Cullin-associated NEDD8-dissociated protein 1 homolog (LAG2) in Saccharomyces cerevisiae [Q92325]

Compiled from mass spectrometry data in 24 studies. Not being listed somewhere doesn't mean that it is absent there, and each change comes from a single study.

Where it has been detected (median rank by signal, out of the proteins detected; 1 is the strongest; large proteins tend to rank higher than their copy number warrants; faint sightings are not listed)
meiotic cells — #1400 of 2600 (1 study)
cultured cells — #2000 of 3700 (18 studies, middle half 1800 to 2300)

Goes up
tunicamycin (4 h) vs untreated, in rpn4 deletion cells [wild-type Saccharomyces cerevisiae cells grown in SCD medium]: 1.6-fold (n=4)
desiccated and rehydrated soluble fraction vs total lysate [clarified lysate of Saccharomyces cerevisiae BY4742 cells from log-phase culture]: 1.7-fold (n=3)
8 mM DTT (2 h) vs untreated [whole-cell homogenate of Saccharomyces cerevisiae (strain SSY122) cells grown in SCD medium]: 2.1-fold (n=3)
ethanol vs glucose as carbon source, wild type [Saccharomyces cerevisiae cells]: 2.3-fold (n=4)

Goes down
nitrogen limitation (C/N 30) vs carbon limitation [Saccharomyces cerevisiae chemostat cultures at dilution rate 0.2 per hour]: 1.8-fold (n=2)
nitrogen limitation (C/N 50) vs carbon limitation [Saccharomyces cerevisiae chemostat cultures at dilution rate 0.2 per hour]: 1.7-fold (n=2)
nitrogen limitation (C/N 115) vs carbon limitation [Saccharomyces cerevisiae chemostat cultures at dilution rate 0.2 per hour]: 2.1-fold (n=2)
ups1Δ vs wild type [Saccharomyces cerevisiae cells grown in synthetic complete glucose medium]: 1.8-fold (n=4)

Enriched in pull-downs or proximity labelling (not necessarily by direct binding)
GFP-Sgt1 pull-down vs GFP alone, at 30 °C [anti-GFP pull-downs from Saccharomyces cerevisiae cells expressing GFP or GFP-Sgt1]: 2.8-fold (n=4)
GFP-Sgt1 pull-down vs GFP alone, after heat shock at 42 °C for 30 min [anti-GFP pull-downs from Saccharomyces cerevisiae cells expressing GFP or GFP-Sgt1]: 2.3-fold (n=4)
wild-type uS5-FTP pull-down vs FTP alone [FTP affinity purifications from Saccharomyces cerevisiae cells]: quantified only in uS5 wild type (n=4)